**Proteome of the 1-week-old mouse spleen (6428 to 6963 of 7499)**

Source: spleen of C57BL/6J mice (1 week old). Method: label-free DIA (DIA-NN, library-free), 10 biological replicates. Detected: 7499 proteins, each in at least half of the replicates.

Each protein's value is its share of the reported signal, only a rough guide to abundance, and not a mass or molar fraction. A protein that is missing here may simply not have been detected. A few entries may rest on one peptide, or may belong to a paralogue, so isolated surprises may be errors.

Smg9: 3.1 ppm; Yipf6: 3.1 ppm; Smyd3: 3.1 ppm; Actr6: 3.1 ppm; Poc1a: 3.1 ppm; Mtg1: 3.1 ppm; Lox: 3.1 ppm; Apol8: 3.1 ppm; Fnbp1l: 3.1 ppm; Tmem168: 3.1 ppm.
Nab1: 3.1 ppm; Aar2: 3.1 ppm; Lats1: 3.1 ppm; Cnst: 3.1 ppm; Abcb4: 3.1 ppm; Kiaa0319l: 3.1 ppm; Ctu1: 3.1 ppm; Zfyve21: 3.1 ppm; Snap47: 3.1 ppm; Rgs3: 3.1 ppm.
Ap4e1: 3.1 ppm; N4bp2: 3.1 ppm; Mlph: 3.1 ppm; Crtc3: 3.1 ppm; Pax5: 3.1 ppm; Znf346: 3.1 ppm; Mospd1: 3.1 ppm; Ubtd2: 3 ppm; Kifap3: 3 ppm; Plcb2: 3 ppm.
Gimap5: 3 ppm; Yif1a: 3 ppm; Alg10b: 3 ppm; Tmem201: 3 ppm; Plekha5: 3 ppm; Rnf220: 3 ppm; Dtl: 3 ppm; Dennd1a: 3 ppm; Ints15: 3 ppm; Taf1: 3 ppm.
Phf12: 3 ppm; Atp11b: 3 ppm; Tram2: 3 ppm; Dcaf5: 3 ppm; Dock6: 3 ppm; Mitd1: 3 ppm; Rufy3: 3 ppm; Vps72: 3 ppm; Sft2d1: 3 ppm; Ighv6-3: 3 ppm.
Rnf25: 3 ppm; Osbpl3: 3 ppm; Nckipsd: 3 ppm; Ppfibp2: 3 ppm; Ccdc88b: 3 ppm; Chd3: 3 ppm; Ccnl2: 3 ppm; Wdr53: 3 ppm; Fbxo5: 3 ppm; Surf2: 3 ppm.
Dnajc16: 3 ppm; Rreb1: 3 ppm; Rbm43: 3 ppm; Prg3: 3 ppm; Xk: 2.9 ppm; Ptprm: 2.9 ppm; Trim32: 2.9 ppm; Entpd5: 2.9 ppm; Sorl1: 2.9 ppm; Gpld1: 2.9 ppm.
Fbxl15: 2.9 ppm; Tbck: 2.9 ppm; Dip2c: 2.9 ppm; Ttf2: 2.9 ppm; Med25: 2.9 ppm; Agap1: 2.9 ppm; Fastkd2: 2.9 ppm; Fndc3a: 2.9 ppm; Prkci: 2.9 ppm; Rad9a: 2.9 ppm.
Znf687: 2.9 ppm; Ahnak2: 2.9 ppm; Enpp1: 2.9 ppm; Fam47e: 2.9 ppm; Rhof: 2.9 ppm; Txnrd3: 2.9 ppm; Rbm12b2: 2.9 ppm; Lipt2: 2.9 ppm; Hjurp: 2.9 ppm; Rffl: 2.9 ppm.
Pde6b: 2.9 ppm; Xpc: 2.9 ppm; Jak2: 2.9 ppm; Kmt2b: 2.9 ppm; Pdp1: 2.9 ppm; Rbfox2: 2.9 ppm; Ptp4a3: 2.9 ppm; Inpp4a: 2.9 ppm; Trappc6a: 2.9 ppm; Hdac10: 2.9 ppm.
Mtmr12: 2.9 ppm; Tusc1: 2.9 ppm; Foxred1: 2.9 ppm; Cyct: 2.8 ppm; Psd4: 2.8 ppm; Aebp2: 2.8 ppm; Pla2g10: 2.8 ppm; Pknox1: 2.8 ppm; Olfml3: 2.8 ppm; Ralgapa2: 2.8 ppm.
Tspan15: 2.8 ppm; Igkv10-96: 2.8 ppm; Arhgap15: 2.8 ppm; Golga1: 2.8 ppm; Tjap1: 2.8 ppm; Brms1: 2.8 ppm; Fam120c: 2.8 ppm; Mib1: 2.8 ppm; Ap4b1: 2.8 ppm; Pmm1: 2.8 ppm.
Atm: 2.8 ppm; Fchsd2: 2.8 ppm; Ppm1d: 2.8 ppm; Egfr: 2.8 ppm; Ets1: 2.8 ppm; Taf8: 2.8 ppm; Tysnd1: 2.8 ppm; Irag1: 2.8 ppm; Tha1: 2.8 ppm; Sbno2: 2.8 ppm.
Inpp5f: 2.8 ppm; Il4r: 2.8 ppm; Yrdc: 2.8 ppm; Gpr89: 2.8 ppm; Cenpf: 2.8 ppm; Mtif3: 2.8 ppm; Mboat2: 2.8 ppm; Rrp36: 2.8 ppm; Ess2: 2.7 ppm; Ifitm1: 2.7 ppm.
Maco1: 2.7 ppm; Tex2: 2.7 ppm; Kmt5a: 2.7 ppm; Reps2: 2.7 ppm; Cd300a: 2.7 ppm; Ift27: 2.7 ppm; Shpk: 2.7 ppm; Grid2: 2.7 ppm; Ormdl1: 2.7 ppm; Gas6: 2.7 ppm.
Col5a2: 2.7 ppm; UPF0538 protein C2orf76 homolog (Q9CRW3): 2.7 ppm; Exoc3l4: 2.7 ppm; Knop1: 2.7 ppm; Srd5a3: 2.7 ppm; Lpgat1: 2.7 ppm; Dhx34: 2.7 ppm; Ift140: 2.7 ppm; Slc41a3: 2.7 ppm; Sytl4: 2.7 ppm.
Pars2: 2.7 ppm; Klf1: 2.7 ppm; Itpr2: 2.7 ppm; Fhit: 2.7 ppm; Slc35c1: 2.7 ppm; B3glct: 2.7 ppm; Abca9: 2.7 ppm; Pdcd2l: 2.7 ppm; Bltp3b: 2.7 ppm; Cep97: 2.7 ppm.
Tbxa2r: 2.7 ppm; Agt: 2.7 ppm; Trio: 2.6 ppm; Zfyve16: 2.6 ppm; Slc35b1: 2.6 ppm; Ap4m1: 2.6 ppm; Crtc1: 2.6 ppm; Mllt10: 2.6 ppm; Pex7: 2.6 ppm; Clec7a: 2.6 ppm.
Dgka: 2.6 ppm; Ralgapa1: 2.6 ppm; Tbc1d10c: 2.6 ppm; Dtnbp1: 2.6 ppm; Hmga2: 2.6 ppm; Ccdc174: 2.6 ppm; Padi4: 2.6 ppm; Rsrc1: 2.6 ppm; Phospho2: 2.6 ppm; Ipo13: 2.6 ppm.
Dlg3: 2.6 ppm; Mtmr14: 2.6 ppm; Tmem164: 2.6 ppm; Spryd7: 2.6 ppm; Zcchc9: 2.6 ppm; Qsox2: 2.6 ppm; Med6: 2.6 ppm; Tk2: 2.6 ppm; Cep250: 2.6 ppm; Zbp1: 2.6 ppm.
Dnajc25: 2.6 ppm; Trim41: 2.6 ppm; Gpsm2: 2.6 ppm; Fads3: 2.6 ppm; Rictor: 2.6 ppm; Mvk: 2.6 ppm; Caskin2: 2.6 ppm; Rassf7: 2.6 ppm; Arfrp1: 2.6 ppm; Pptc7: 2.6 ppm.
Adgrf5: 2.6 ppm; Ccdc127: 2.6 ppm; Cep131: 2.6 ppm; Gatb: 2.6 ppm; Dffb: 2.6 ppm; Snx20: 2.5 ppm; Zfp82: 2.5 ppm; Afap1: 2.5 ppm; Pfkfb3: 2.5 ppm; Slc38a1: 2.5 ppm.
Ccne2: 2.5 ppm; Zmynd11: 2.5 ppm; Traf7: 2.5 ppm; Ino80: 2.5 ppm; Rilpl1: 2.5 ppm; Kbtbd2: 2.5 ppm; Gpam: 2.5 ppm; Spats2l: 2.5 ppm; Atg101: 2.5 ppm; Meak7: 2.5 ppm.
P2rx1: 2.5 ppm; Sirt5: 2.5 ppm; Appl2: 2.5 ppm; Hdac4: 2.5 ppm; Dtx3: 2.5 ppm; Spats2: 2.5 ppm; Ddx55: 2.5 ppm; Znf24: 2.5 ppm; Mief1: 2.5 ppm; Arl6ip4: 2.5 ppm.
Lck: 2.5 ppm; Neo1: 2.5 ppm; Igkv3-7: 2.5 ppm; Trmu: 2.5 ppm; St3gal4: 2.5 ppm; Mmaa: 2.5 ppm; Vps37a: 2.5 ppm; Whr1: 2.5 ppm; Cln8: 2.5 ppm; Gimap8: 2.5 ppm.
Phrf1: 2.5 ppm; Bcl2l11: 2.5 ppm; Serpina3n: 2.5 ppm; Hmces: 2.5 ppm; Mapkapk3: 2.5 ppm; Adam9: 2.5 ppm; Nuf2: 2.5 ppm; Usp6nl: 2.5 ppm; Oma1: 2.5 ppm; Zdhhc13: 2.5 ppm.
Slc39a10: 2.5 ppm; Padi3: 2.5 ppm; Cenpi: 2.5 ppm; Itga3: 2.5 ppm; Amd2/Amd1: 2.5 ppm; Znf668: 2.4 ppm; Alg1: 2.4 ppm; Irak1: 2.4 ppm; Knl1: 2.4 ppm; Ankh: 2.4 ppm.
Sytl5: 2.4 ppm; Slit3: 2.4 ppm; Tmem192: 2.4 ppm; Tecpr1: 2.4 ppm; Slc30a5: 2.4 ppm; Cercam: 2.4 ppm; Fgd5: 2.4 ppm; Msln: 2.4 ppm; Brf1: 2.4 ppm; Rgs19: 2.4 ppm.
Tdrd7: 2.4 ppm; Wdr89: 2.4 ppm; Nfatc3: 2.4 ppm; Fbxo28: 2.4 ppm; Ralgps2: 2.4 ppm; Dhps: 2.4 ppm; Jmjd7: 2.4 ppm; Dpf3: 2.4 ppm; Tti2: 2.4 ppm; Phyhd1: 2.4 ppm.
Uhrf1bp1: 2.4 ppm; Adgrg3: 2.4 ppm; Ogfod1: 2.4 ppm; Parp4: 2.4 ppm; Thbs4: 2.4 ppm; Rassf4: 2.4 ppm; Clcn3: 2.4 ppm; Arhgef11: 2.4 ppm; Mmrn2: 2.3 ppm; Dpagt1: 2.3 ppm.
Pitpnm1: 2.3 ppm; Klkb1: 2.3 ppm; Med24: 2.3 ppm; Mon1b: 2.3 ppm; Dennd5a: 2.3 ppm; Pirb: 2.3 ppm; Dolpp1: 2.3 ppm; Ralbp1: 2.3 ppm; Fkbp7: 2.3 ppm; Plxdc2: 2.3 ppm.
Gbp6: 2.3 ppm; Phlpp2: 2.3 ppm; Katnb1: 2.3 ppm; Ephb4: 2.3 ppm; Tor4a: 2.3 ppm; Ctdnep1: 2.3 ppm; Stim2: 2.3 ppm; Ptcd1: 2.3 ppm; Wwc2: 2.3 ppm; Nedd9: 2.3 ppm.
Nfkbie: 2.3 ppm; Uncharacterized protein C1orf50 homolog (Q5EBG8): 2.3 ppm; Cfi: 2.3 ppm; P2rx7: 2.3 ppm; Fam117a: 2.3 ppm; Znf219: 2.3 ppm; Itfg1: 2.3 ppm; Zrsr2: 2.3 ppm; Bod1: 2.3 ppm; Rlig1: 2.3 ppm.
Rasa4: 2.3 ppm; Ddx59: 2.3 ppm; Ifit1: 2.3 ppm; Anapc11: 2.2 ppm; Oasl1: 2.2 ppm; Smyd2: 2.2 ppm; Cmah: 2.2 ppm; Gngt2: 2.2 ppm; Nfx1: 2.2 ppm; Ap4s1: 2.2 ppm.
Dipk1a: 2.2 ppm; Pkhd1l1: 2.2 ppm; Impact: 2.2 ppm; Gnai1: 2.2 ppm; Wdr41: 2.2 ppm; Polr3d: 2.2 ppm; Slco2b1: 2.2 ppm; Tlk2: 2.2 ppm; Smoc2: 2.2 ppm; Nos3: 2.2 ppm.
Edrf1: 2.2 ppm; Ddx10: 2.2 ppm; Tsen15: 2.2 ppm; Hdhd3: 2.2 ppm; Uqcc4: 2.2 ppm; Abhd6: 2.2 ppm; C2cd2: 2.2 ppm; Slc25a40: 2.2 ppm; Gpc6: 2.2 ppm; Mcee: 2.2 ppm.
Igf2: 2.2 ppm; C2cd2l: 2.2 ppm; Cxcl5: 2.2 ppm; Tnk2: 2.2 ppm; Arhgef15: 2.2 ppm; Gna14: 2.2 ppm; Cdc42ep2: 2.2 ppm; Wdr83: 2.2 ppm; Nom1: 2.2 ppm; Dipk2a: 2.2 ppm.
Med7: 2.2 ppm; Svbp: 2.2 ppm; Brd1: 2.2 ppm; Klhl42: 2.2 ppm; Fem1b: 2.2 ppm; Tnfaip1: 2.2 ppm; Cd2: 2.1 ppm; Marchf8: 2.1 ppm; Adgrl2: 2.1 ppm; Hmgn3: 2.1 ppm.
Kdm3a: 2.1 ppm; Slc66a3: 2.1 ppm; Tent4b: 2.1 ppm; Kansl2: 2.1 ppm; Dnajc6: 2.1 ppm; Plaur: 2.1 ppm; Speg: 2.1 ppm; Flcn: 2.1 ppm; Phactr2: 2.1 ppm; Ect2: 2.1 ppm.
Npat: 2.1 ppm; Maged1: 2.1 ppm; Tmem129: 2.1 ppm; Rad54l2: 2.1 ppm; Tprn: 2.1 ppm; Tln2: 2.1 ppm; H2-Q4: 2.1 ppm; Shprh: 2.1 ppm; Dhx57: 2.1 ppm; Plxna4: 2.1 ppm.
E2f2: 2.1 ppm; Ccdc186: 2.1 ppm; Eif1b: 2.1 ppm; Nsun5: 2.1 ppm; 2700097O09Rik: 2.1 ppm; Etnk1: 2.1 ppm; Rell1: 2.1 ppm; Kmt2d: 2.1 ppm; Wrap53: 2.1 ppm; Trim65: 2.1 ppm.
Dock5: 2.1 ppm; Ercc1: 2.1 ppm; Ccnl1: 2.1 ppm; Ulk1: 2.1 ppm; Med28: 2.1 ppm; Tti1: 2.1 ppm; Ptn: 2.1 ppm; Rbmx2: 2 ppm; Cd200: 2 ppm; Ferry3: 2 ppm.
Ppm1h: 2 ppm; Ttc7b: 2 ppm; Chad: 2 ppm; Itpkb: 2 ppm; Zfyve27: 2 ppm; Itga11: 2 ppm; Tmem86b: 2 ppm; Sirt6: 2 ppm; Soat2: 2 ppm; Tasor: 2 ppm.
Pgap3: 2 ppm; Megf6: 2 ppm; Zbtb14: 2 ppm; Igfbp3: 2 ppm; Arhgef25: 2 ppm; Lrrc1: 2 ppm; Irf4: 2 ppm; Zfand5: 2 ppm; Tmc6: 2 ppm; Ip6k1: 2 ppm.
F11: 2 ppm; Wdfy2: 2 ppm; Magi1: 2 ppm; Tsc1: 2 ppm; Gfra2: 2 ppm; Kansl1: 2 ppm; Samd14: 2 ppm; Atf2: 2 ppm; Galnt3: 2 ppm; Slc12a6: 2 ppm.
Slc6a11: 2 ppm; Slc39a11: 2 ppm; Helz: 2 ppm; Tmem223: 2 ppm; Nhsl3: 2 ppm; Trappc13: 2 ppm; Jarid2: 2 ppm; Bst1: 2 ppm; Ncoa6: 2 ppm; F13b: 2 ppm.
Upk1b: 2 ppm; Kiaa1671: 2 ppm; Sp140: 2 ppm; Tada1: 2 ppm; Cd14: 1.9 ppm; Sh2d3c: 1.9 ppm; Gstp3: 1.9 ppm; Cdk5rap2: 1.9 ppm; Nf2: 1.9 ppm; Ap5b1: 1.9 ppm.
Coro2b: 1.9 ppm; Dph7: 1.9 ppm; Gtf2h1: 1.9 ppm; Ttll11: 1.9 ppm; Plekha6: 1.9 ppm; Hcfc2: 1.9 ppm; Igkv4-57: 1.9 ppm; Hps5: 1.9 ppm; Secisbp2: 1.9 ppm; Tm2d3: 1.9 ppm.
Aptx: 1.9 ppm; Rsrp1: 1.9 ppm; Pigo: 1.9 ppm; Traf3ip3: 1.9 ppm; Sla: 1.9 ppm; Ankib1: 1.9 ppm; Bscl2: 1.9 ppm; Zap70: 1.9 ppm; Accs: 1.9 ppm; Iglc1: 1.9 ppm.
Dhx40: 1.9 ppm; Timmdc1: 1.9 ppm; Stap1: 1.9 ppm; Hdac8: 1.9 ppm; Hltf: 1.9 ppm; Epsti1: 1.9 ppm; Cenpx: 1.9 ppm; Lrrc14: 1.9 ppm; Tapbpl: 1.9 ppm; Srfbp1: 1.9 ppm.
9930111J21Rik1: 1.9 ppm; Wdtc1: 1.9 ppm; Arl6: 1.9 ppm; Znf787: 1.9 ppm; Neu3: 1.9 ppm; Lrrc41: 1.9 ppm; Plekhm1: 1.9 ppm; Mto1: 1.9 ppm; Saraf: 1.9 ppm; Pde1b: 1.9 ppm.
Slc25a42: 1.9 ppm; Dcp2: 1.8 ppm; Vwa1: 1.8 ppm; Kbtbd4: 1.8 ppm; Alkbh8: 1.8 ppm; Tlr7: 1.8 ppm; Tefm: 1.8 ppm; Cmip: 1.8 ppm; Wwox: 1.8 ppm; Polr2m: 1.8 ppm.
Tnik: 1.8 ppm; Ing2: 1.8 ppm; Secisbp2l: 1.8 ppm; Rnf170: 1.8 ppm; Alg3: 1.8 ppm; Cdc42ep3: 1.8 ppm; Polr3a: 1.8 ppm; Ifit3: 1.8 ppm; Cntnap1: 1.8 ppm; Cd5l: 1.8 ppm.
Pank1: 1.8 ppm; Dst: 1.8 ppm; Ttyh3: 1.8 ppm; Lmtk2: 1.8 ppm; Scai: 1.8 ppm; Zhx2: 1.8 ppm.